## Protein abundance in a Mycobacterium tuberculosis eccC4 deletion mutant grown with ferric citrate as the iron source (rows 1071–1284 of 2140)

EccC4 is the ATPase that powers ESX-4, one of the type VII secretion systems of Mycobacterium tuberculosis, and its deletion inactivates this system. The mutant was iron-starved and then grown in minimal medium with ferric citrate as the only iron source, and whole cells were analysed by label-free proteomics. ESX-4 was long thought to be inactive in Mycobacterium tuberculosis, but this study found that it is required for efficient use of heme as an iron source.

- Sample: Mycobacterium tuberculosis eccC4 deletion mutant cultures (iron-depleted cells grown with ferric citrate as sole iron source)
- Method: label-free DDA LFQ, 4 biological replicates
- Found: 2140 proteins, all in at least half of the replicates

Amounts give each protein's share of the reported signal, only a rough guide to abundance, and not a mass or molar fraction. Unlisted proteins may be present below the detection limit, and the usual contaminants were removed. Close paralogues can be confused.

Rank,Gene,Protein name,Abundance (ppm),Seen in
1071,Rv3748,Uncharacterized protein,77,4/4
1072,galU,UTP--glucose-1-phosphate uridylyltransferase,76,4/4
1073,lipI,Esterase LipI,76,4/4
1074,Rv0428c,Probable histone acetyltransferase Rv0428c,76,4/4
1075,Rv1288,Esterase Rv1288,76,4/4
1076,Rv1363c,Uncharacterized protein Rv1363c,76,4/4
1077,pstB1,Phosphate import ATP-binding protein PstB 1,76,4/4
1078,acsA,Acetyl-coenzyme A synthetase,76,4/4
1079,Rv1978,Conserved protein,75,4/4
1080,atsB,Probable arylsulfatase AtsB (Aryl-sulfate sulphohydrolase) (Sulfatase),75,4/4
1081,papA3,Acyltransferase PapA3,75,4/4
1082,ltp1,Probable lipid-transfer protein Ltp1,75,4/4
1083,ponA2,Penicillin-insensitive transglycosylase,75,4/4
1084,Rv3304,Conserved protein,74,4/4
1085,lpqT,Putative lipoprotein LpqT,74,4/4
1086,Rv1218c,Multidrug efflux system ATP-binding protein Rv1218c,74,4/4
1087,echA14,Probable enoyl-CoA hydratase EchA14,74,4/4
1088,cyp142,Steroid C26-monooxygenase,74,4/4
1089,Rv0628c,Uncharacterized protein Rv0628c,74,4/4
1090,dsbF,Probable conserved lipoprotein DsbF,74,4/4
1091,Rv2035,Activator of Hsp90 ATPase homologue 1/2-like C-terminal domain-containing protein,73,4/4
1092,Rv2799,Probable membrane protein,73,4/4
1093,Rv3134c,Universal stress protein Rv3134c,73,4/4
1094,Rv2557,Uncharacterized protein Rv2557,73,4/4
1095,uvrD1,ATP-dependent DNA helicase UvrD1,73,4/4
1096,pafC,Protein PafC,73,4/4
1097,Rv2182c,1-acylglycerol-3-phosphate O-acyltransferase,73,4/4
1098,Rv1106c,3 beta-hydroxysteroid dehydrogenase/Delta 5-->4-isomerase,73,4/4
1099,cyp125,Steroid C26-monooxygenase,73,4/4
1100,mmsB,Probable 3-hydroxyisobutyrate dehydrogenase,73,4/4
1101,helY,Probable helicase HelY,73,4/4
1102,Rv2402,Trehalase,73,4/4
1103,Rv2531c,Probable amino acid decarboxylase,73,4/4
1104,lpqW,Probable monoacyl phosphatidylinositol tetramannoside-binding protein LpqW,72,4/4
1105,ispH2,4-hydroxy-3-methylbut-2-enyl diphosphate reductase 2,72,4/4
1106,mshD,Mycothiol acetyltransferase,72,4/4
1107,XPB,DNA 3'-5' helicase XPB,72,4/4
1108,Rv2257c,Conserved protein,72,4/4
1109,Rv2216,Epimerase family protein Rv2216,72,4/4
1110,atsD,Possible arylsulfatase AtsD (Aryl-sulfate sulphohydrolase) (Arylsulphatase),72,4/4
1111,rsfB,Anti-sigma-F factor antagonist RsfB,72,3/4
1112,cobH,Precorrin-8X methylmutase,72,4/4
1113,mmpS5,Siderophore export accessory protein MmpS5,72,4/4
1114,Rv2242,Uncharacterized protein Rv2242,72,4/4
1115,gabD2,Putative succinate-semialdehyde dehydrogenase [NADP(+)] 2,72,4/4
1116,Rv1249c,Possible membrane protein,72,3/4
1117,murC,UDP-N-acetylmuramate--L-alanine ligase,71,4/4
1118,Rv0552,Conserved protein,71,4/4
1119,purB,Adenylosuccinate lyase,71,4/4
1120,Rv3705c,Conserved protein,71,4/4
1121,nrdR,Transcriptional repressor NrdR,71,4/4
1122,lpqR,D-alanyl-D-alanine dipeptidase,71,4/4
1123,Rv0647c,Uncharacterized protein Rv0647c,71,4/4
1124,Rv3054c,FMN_red domain-containing protein,71,4/4
1125,pks11,Methyl-branched alkylpyrone synthesis polyketide synthase-like Pks11,71,4/4
1126,Rv3920c,Conserved protein similar to jag protein,71,4/4
1127,Rv1215c,Conserved protein,70,4/4
1128,Rv1410c,Triacylglyceride transporter Rv1410c,70,4/4
1129,Rv0759c,Uncharacterized HIT-like protein Rv0759c,70,4/4
1130,Rv0377,Uncharacterized HTH-type transcriptional regulator Rv0377,70,2/4
1131,Rv2449c,Putative trans-acting enoyl reductase Rv2449c,70,4/4
1132,glpK,Glycerol kinase,69,4/4
1133,Rv3399,Putative S-adenosyl-L-methionine-dependent methyltransferase Rv3399,69,4/4
1134,tsaD,tRNA N6-adenosine threonylcarbamoyltransferase,69,4/4
1135,Rv2499c,Possible oxidase regulatory-related protein,69,4/4
1136,sdhA,Succinate dehydrogenase flavoprotein subunit,69,4/4
1137,ligA,DNA ligase A,69,4/4
1138,Rv2026c,Universal stress protein Rv2026c,69,4/4
1139,rocA,L-glutamate gamma-semialdehyde dehydrogenase,69,4/4
1140,Rv2409c,Conserved protein,69,4/4
1141,Rv3041c,Probable conserved ATP-binding protein ABC transporter,68,4/4
1142,Rv1339,Uncharacterized protein Rv1339,68,4/4
1143,eccCb1,ESX-1 secretion system protein EccCb1,68,4/4
1144,Rv2548A,Conserved protein,68,4/4
1145,Rv2624c,Universal stress protein Rv2624c,68,4/4
1146,zwf1,Glucose-6-phosphate 1-dehydrogenase 1,68,4/4
1147,Rv0857,Cyclase,68,4/4
1148,hsaC,Iron-dependent extradiol dioxygenase,68,4/4
1149,cyp135B1,Putative cytochrome P450 135B1,68,4/4
1150,Rv0074,Conserved protein,68,4/4
1151,Rv0310c,Conserved protein,68,3/4
1152,Rv2959c,Rhamnosyl O-methyltransferase,68,4/4
1153,bglS,Probable beta-glucosidase BglS (Gentiobiase) (Cellobiase) (Beta-D-glucoside glucohydrolase),68,4/4
1154,Rv3040c,Conserved protein,68,4/4
1155,Rv1592c,Probable inactive lipase Rv1592c,68,4/4
1156,xthA,Exodeoxyribonuclease III,68,4/4
1157,uvrA,UvrABC system protein A,67,4/4
1158,ppx1,Exopolyphosphatase 1,67,4/4
1159,Rv2963,Putative permease Rv2963,67,4/4
1160,cyp126,Putative cytochrome P450 126,67,4/4
1161,Rv0785,KsdD-like steroid dehydrogenase Rv0785,67,4/4
1162,fadE15,Probable acyl-CoA dehydrogenase FadE15,67,4/4
1163,ansA,L-asparaginase,67,4/4
1164,disA,DNA integrity scanning protein DisA,67,4/4
1165,Rv0042c,Possible transcriptional regulatory protein (Probably MarR-family),66,4/4
1166,folP1,Dihydropteroate synthase,66,4/4
1167,Rv2000,Uncharacterized protein Rv2000,66,4/4
1168,lpqM,Possible lipoprotein peptidase LpqM,66,4/4
1169,nrdZ,Vitamin B12-dependent ribonucleoside-diphosphate reductase,66,4/4
1170,subI,Probable sulfate-binding lipoprotein SubI,66,4/4
1171,dnaA,Chromosomal replication initiator protein DnaA,66,4/4
1172,atpF,ATP synthase subunit b,66,4/4
1173,mce1C,Mce-family protein Mce1C,66,4/4
1174,Rv0802c,Acetyl- and succinyl-CoA transferase Rv0802c,66,4/4
1175,gltD,Glutamate synthase [NADPH] small chain,65,4/4
1176,cyp140,Putative cytochrome P450 140,65,4/4
1177,mtr,Mycothione reductase,65,4/4
1178,fasR,HTH-type transcriptional activator FasR,65,4/4
1179,rsmH,Ribosomal RNA small subunit methyltransferase H,65,4/4
1180,Rv3377c,Type B diterpene cyclase,65,4/4
1181,dprE2,Decaprenylphosphoryl-2-keto-beta-D-erythro-pentose reductase,65,4/4
1182,Rv2067c,Uncharacterized protein Rv2067c,65,4/4
1183,Rv0175,Probable conserved Mce associated membrane protein,65,4/4
1184,Rv0356c,Conserved protein,64,4/4
1185,Rv1615,Probable membrane protein,64,3/4
1186,fadD19,Medium/long-chain-fatty-acid--CoA/3-oxocholest-4-en-26-oate--CoA ligase,64,4/4
1187,Rv2134c,Conserved protein,64,4/4
1188,Rv1156,Conserved protein,64,4/4
1189,udgB,Type-5 uracil-DNA glycosylase,64,4/4
1190,Rv2715,Uncharacterized protein Rv2715,64,4/4
1191,recB,RecBCD enzyme subunit RecB,64,4/4
1192,fadE22,Probable acyl-CoA dehydrogenase FadE22,64,4/4
1193,Rv0360c,Conserved protein,64,3/4
1194,Rv3863,FHA domain-containing protein,64,4/4
1195,fbiB,Bifunctional F420 biosynthesis protein FbiB,64,4/4
1196,Rv2564,Uncharacterized ABC transporter ATP-binding protein Rv2564,64,4/4
1197,fadE36,Possible acyl-CoA dehydrogenase FadE36,64,4/4
1198,Rv1815,Uncharacterized protein Rv1815,64,3/4
1199,Rv2893,Possible oxidoreductase,63,4/4
1200,dagK,Diacylglycerol kinase,63,4/4
1201,Rv2510c,Conserved protein,63,4/4
1202,nadB,L-aspartate oxidase,63,4/4
1203,fadD7,Probable fatty-acid-CoA ligase FadD7 (Fatty-acid-CoA synthetase) (Fatty-acid-CoA synthase),63,4/4
1204,Rv0433,Putative glutamate--cysteine ligase 2,63,4/4
1205,mycP3,Mycosin-3,63,4/4
1206,Rv0199,Probable conserved membrane protein,63,4/4
1207,cysO,Sulfur carrier protein CysO,63,4/4
1208,ldtB,"L,D-transpeptidase 2",63,3/4
1209,purN,Phosphoribosylglycinamide formyltransferase,63,4/4
1210,Rv2567,Uncharacterized protein Rv2567,63,4/4
1211,devS,Oxygen sensor histidine kinase response regulator DevS/DosS,63,4/4
1212,Rv3672c,Nudix hydrolase domain-containing protein,63,4/4
1213,hpt,Hypoxanthine-guanine phosphoribosyltransferase,63,4/4
1214,Rv0472c,Uncharacterized HTH-type transcriptional regulator Rv0472c,63,4/4
1215,Rv1747,ABC transporter ATP-binding/permease protein Rv1747,62,4/4
1216,asnB,Putative asparagine synthetase [glutamine-hydrolyzing],62,4/4
1217,Rv2613c,AP-4-A phosphorylase,62,4/4
1218,Rv2749,Conserved protein,62,4/4
1219,plcC,Phospholipase C C,62,4/4
1220,mez,Putative malate oxidoreductase [NAD],62,4/4
1221,pntB,NAD(P) transhydrogenase subunit beta,62,4/4
1222,Rv3837c,Probable phosphoglycerate mutase (Phosphoglyceromutase) (Phosphoglycerate phosphomutase),62,4/4
1223,Rv2047c,Uncharacterized protein Rv2047c,62,4/4
1224,Rv1100,Conserved protein,62,4/4
1225,Rv2627c,Uncharacterized protein Rv2627c,62,4/4
1226,Rv1894c,NMO domain-containing protein,62,4/4
1227,hemC,Porphobilinogen deaminase,62,4/4
1228,glnE,Bifunctional glutamine synthetase adenylyltransferase/adenylyl-removing enzyme,62,4/4
1229,lrpA,HTH-type transcriptional regulator LrpA,62,4/4
1230,Rv0487,Uncharacterized protein Rv0487,61,4/4
1231,tatD,Uncharacterized metal-dependent hydrolase TatD,61,4/4
1232,glnA4,Probable glutamine synthetase GlnA4 (Glutamine synthase) (GS-II),61,4/4
1233,folE,GTP cyclohydrolase 1,61,4/4
1234,argJ,Arginine biosynthesis bifunctional protein ArgJ,61,4/4
1235,Rv3212,Conserved alanine valine rich protein,61,4/4
1236,vapC27,Ribonuclease VapC27,61,4/4
1237,mazF7,Probable endoribonuclease MazF7,61,4/4
1238,ung,Uracil-DNA glycosylase,61,4/4
1239,rnz,Ribonuclease Z,61,4/4
1240,Rv1059,Conserved protein,61,4/4
1241,Rv2581c,Uncharacterized protein Rv2581c,61,4/4
1242,Rv1063c,Uncharacterized NTE family protein Rv1063c,61,4/4
1243,gmk,Guanylate kinase,60,4/4
1244,fprA,NADPH-ferredoxin reductase FprA,60,4/4
1245,Rv0913c,Dioxygenase,60,4/4
1246,Rv1576c,Probable PhiRv1 phage protein,60,4/4
1247,fadD16,Possible fatty-acid-CoA ligase FadD16 (Fatty-acid-CoA synthetase) (Fatty-acid-CoA synthase),60,4/4
1248,menF,Putative isochorismate synthase MenF,60,4/4
1249,Rv3480c,Putative diacyglycerol O-acyltransferase Rv3480c,60,4/4
1250,Rv2052c,Conserved protein,60,4/4
1251,fdxC,Ferredoxin,60,4/4
1252,Rv2411c,Uncharacterized protein Rv2411c,59,4/4
1253,agpS,Possible alkyldihydroxyacetonephosphate synthase AgpS (Alkyl-DHAP synthase) (Alkylglycerone-phosphate synthase),59,4/4
1254,Rv3510c,Conserved protein,59,4/4
1255,Rv3168,Putative aminoglycoside phosphotransferase,59,4/4
1256,Rv0679c,Conserved threonine rich protein,59,4/4
1257,mca,Mycothiol S-conjugate amidase,59,4/4
1258,moaC2,Cyclic pyranopterin monophosphate synthase 2,59,4/4
1259,Rv0181c,"Putative quercetin 2,3-dioxygenase Rv0181c",59,4/4
1260,Rv2148c,Pyridoxal phosphate homeostasis protein,59,4/4
1261,ephB,Epoxide hydrolase B,59,4/4
1262,lepA,Elongation factor 4,59,4/4
1263,oxcA,Probable oxalyl-CoA decarboxylase OxcA,59,4/4
1264,lprB,Putative lipoprotein LprB,59,2/4
1265,Rv2410c,Conserved protein,58,4/4
1266,Rv1367c,Protein Rv1367c,58,4/4
1267,Rv1532c,4HBT domain-containing protein,58,4/4
1268,pmmA,Probable phosphomannomutase PmmA (PMM) (Phosphomannose mutase),58,4/4
1269,Rv1362c,Uncharacterized protein Rv1362c,58,4/4
1270,cyp136,Putative cytochrome P450 136,58,4/4
1271,Rv1179c,Helicase ATP-binding domain-containing protein,58,4/4
1272,amiA1,Possible N-acyl-L-amino acid amidohydrolase AmiA1 (N-acyl-L-amino acid aminohydrolase),58,4/4
1273,lppU,Probable lipoprotein LppU,58,4/4
1274,dprE1,Decaprenylphosphoryl-beta-D-ribose oxidase,58,4/4
1275,PPE51,Transporter PPE51,58,4/4
1276,Rv1279,Uncharacterized GMC-type oxidoreductase Rv1279,58,4/4
1277,Rv1896c,Putative S-adenosyl-L-methionine-dependent methyltransferase Rv1896c,58,4/4
1278,moaE2,Molybdopterin molybdenumtransferase 2,58,4/4
1279,lipM,Probable carboxylic ester hydrolase LipM,58,4/4
1280,Rv1289,Uncharacterized protein Rv1289,57,4/4
1281,scoB,Probable succinyl-CoA:3-ketoacid coenzyme A transferase subunit B,57,4/4
1282,glgX,Glycogen operon protein GlgX homolog,57,4/4
1283,msrA,Peptide methionine sulfoxide reductase MsrA,57,4/4
1284,ppm1,Bifunctional apolipoprotein N-acyltransferase/polyprenol monophosphomannose synthase,57,4/4